## Arabidopsis thaliana PSAF (Photosystem I reaction center subunit III, chloroplastic)

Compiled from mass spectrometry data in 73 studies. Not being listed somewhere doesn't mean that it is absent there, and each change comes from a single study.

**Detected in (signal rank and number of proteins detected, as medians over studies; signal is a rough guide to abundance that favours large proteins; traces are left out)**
• shoot; rank 32 of 4400 (5 studies, 15 to 72)
• leaf; rank 41 of 2300 (16 studies, middle half 22 to 120)
• seedling (Arabidopsis thaliana with Actinacidiphila bryophytorum); rank 50 of 2400 (1 study)
• seedling (Arabidopsis thaliana with Actinacidiphila cocklensis); rank 55 of 2400 (1 study)
• seedling; rank 90 of 3800 (19 studies, middle half 28 to 550)
• whole plant; rank 130 of 4800 (4 studies, 4 to 1200)
• leaf trichomes; rank 78 of 940 (1 study)
• rosette; rank 170 of 2500 (5 studies, 18 to 1600)
• leaf epidermis (Arabidopsis thaliana with Fusarium graminearum); rank 250 of 3600 (1 study)
• leaf epidermis; rank 250 of 3700 (1 study)
• mature pollen; rank 1400 of 3700 (1 study)
• seed; rank 2600 of 7800 (1 study)
• root; rank 2300 of 5700 (4 studies, 300 to 2900)
• dry seed; rank 1800 of 2800 (1 study)

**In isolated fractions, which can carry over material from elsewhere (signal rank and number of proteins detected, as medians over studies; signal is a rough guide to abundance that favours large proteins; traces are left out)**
• chloroplasts; rank 20 of 2000 (2 studies, 18 to 22)
• leaf, thylakoid membranes; rank 16 of 1100 (3 studies, 15 to 16)
• shoot, thylakoids; rank 40 of 2600 (1 study)
• leaf, thylakoid BN-PAGE band 1; rank 24 of 460 (1 study)
• thylakoid, stroma lamellae; rank 25 of 410 (1 study)
• leaf, thylakoid BN-PAGE band 2; rank 30 of 440 (1 study)
• leaf, thylakoid BN-PAGE band 3; rank 29 of 380 (1 study)
• leaf, chloroplasts; rank 77 of 1400 (1 study)
• thylakoid, grana; rank 35 of 240 (1 study)
• leaf, membranes; rank 120 of 2000 (2 studies, 6 to 230)
• leaf, lipid droplets; rank 43 of 140 (1 study)
• inflorescence, nuclei-enriched extract; rank 210 of 3200 (1 study)
• leaf nuclei, nuclear extract; rank 180 of 1600 (1 study)
• leaf, cell wall; rank 220 of 2300 (1 study)
• leaf, Golgi apparatus; rank 150 of 730 (1 study)
• root, plasma membrane; rank 550 of 4800 (1 study)
• seed, polysomes; rank 1100 of 5300 (1 study)
• seed, monosomes; rank 1900 of 6300 (1 study)

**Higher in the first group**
• YFP-AFP2 overexpression vs dwa1 dwa2 double mutant, both in dwa1 dwa2 background [dry seeds of Arabidopsis thaliana]: 14x (n=3)
• 8 h white light vs 0 h (etiolated) [whole seedlings of Arabidopsis thaliana Col-0 grown 3 days in the dark]: 2.5x (n=3)
• 12 h white light vs 0 h (etiolated) [whole seedlings of Arabidopsis thaliana Col-0 grown 3 days in the dark]: 3.6x (n=3)
• 24 h white light vs 0 h (etiolated) [whole seedlings of Arabidopsis thaliana Col-0 grown 3 days in the dark]: 23x (n=3)
• 48 h white light vs 0 h (etiolated) [whole seedlings of Arabidopsis thaliana Col-0 grown 3 days in the dark]: 52x (n=3); this study has 2 more such comparisons
• light-grown vs dark-grown [Arabidopsis thaliana cell suspension cultures]: 12x (n=4)

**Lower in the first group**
• combined high light and chilling stress (72 h) vs control conditions, in Col-0 [rosette leaves of Arabidopsis thaliana Col-0 plants]: 1.6x (n=3)
• iron deficiency vs control [rosette leaves of hydroponically grown Arabidopsis thaliana Col-0 plants]: 3x (n=4)
• simultaneous copper and iron deficiency vs control [rosette leaves of hydroponically grown Arabidopsis thaliana Col-0 plants]: 2.4x (n=4)
• amiNAA10 knockdown vs wild type [leaves of Arabidopsis thaliana]: 1.5x (n=3)
• imbibed (48 h) vs after-ripened seeds, monosomal fraction [seeds of Arabidopsis thaliana accession Cvi-0]: quantified only in Cvi AR mono (n=3)
• Cvi-0 vs Col-0, imbibed seeds, polysomal fraction [seeds of Arabidopsis thaliana accession Cvi-0 vs seeds of Arabidopsis thaliana accession Col-0]: 4.4x (n=3)
• gun1-101 clpc1 double mutant (20 days) vs wild type (11 days) [seedlings of Arabidopsis thaliana Col-0]: 5.6x (n=3)
• bpg2-2 mutant vs wild type [3-day-old Arabidopsis thaliana seedlings]: 7.3x (n=3)
• heterozygous uS10c deletion vs wild type [3-day-old Arabidopsis thaliana seedlings]: 1.9x (n=3)
• bpg2 mutant with heterozygous uS10c deletion vs wild type [3-day-old Arabidopsis thaliana seedlings]: 19x (n=3)
• 150 mM NaCl for 2 days vs untreated, in Col-0 [seedlings of Arabidopsis thaliana Col-0]: 2.3x (n=3)
• 150 mM NaCl for 2 days vs untreated, in bes1-D [seedlings of Arabidopsis thaliana bes1-D mutant]: 2.4x (n=3)
• chs5 mutant vs Col-0 wild type, both mock-inoculated [axenic Arabidopsis thaliana seedlings grown in vitro for 24 days]: 1.6x (n=3)
• lincomycin vs untreated, in Col-0 [6-day-old Arabidopsis thaliana Col-0 seedlings]: 2400x (n=3)
• lincomycin vs untreated, in gun1-102 mutant [6-day-old Arabidopsis thaliana gun1-102 mutant seedlings]: 1200x (n=3)
• var1-1 mutant vs wild type, at 22 °C [whole Arabidopsis thaliana plants]: 1.5x (n=3)
• var1-1 mutant vs wild type, under cold stress at 12 °C [whole Arabidopsis thaliana plants]: 210x (n=3)
• proUBQ10::sfGFP-MfnG (OMY-producing) vs wild type [shoots of 14-day-old Arabidopsis thaliana seedlings grown on MS Gelzan plates]: 2x (n=3)
• carbon starvation vs control with carbon [Arabidopsis thaliana Col-0 plants]: 1.9x (n=4)
• nitrogen starvation vs control with nitrogen [Arabidopsis thaliana Col-0 plants]: 1.8x (n=4)
• carbon starvation vs control with carbon, in atg5 knockout [Arabidopsis thaliana plants]: 3.7x (n=4)
• nitrogen starvation vs control with nitrogen, in atg5 knockout [Arabidopsis thaliana plants]: 1.7x (n=4); this study has 2 more such comparisons

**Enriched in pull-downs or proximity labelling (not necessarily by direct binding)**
• TPLATE-SWM-GFP pull-down vs Col-0 control [anti-GFP pull-downs from 4-day-old Arabidopsis thaliana seedlings]: 3.4x (n=3)

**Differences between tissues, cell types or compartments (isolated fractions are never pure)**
• purified trichomes vs trichome-depleted leaf [Arabidopsis thaliana]: 32x lower (n=4)